## STE24 (CAAX prenyl protease), Candida albicans

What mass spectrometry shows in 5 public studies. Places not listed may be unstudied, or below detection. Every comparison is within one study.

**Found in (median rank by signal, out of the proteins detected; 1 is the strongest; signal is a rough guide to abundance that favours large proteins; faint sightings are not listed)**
cultured cells: #950 of 3600 (3 studies, 560 to 1100)
bone marrow-derived macrophages (Mus musculus with Candida albicans): #3000 of 9300 (1 study)

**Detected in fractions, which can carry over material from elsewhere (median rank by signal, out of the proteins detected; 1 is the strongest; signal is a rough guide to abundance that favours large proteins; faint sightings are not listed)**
cultured cells, mitochondria: #270 of 2000 (1 study)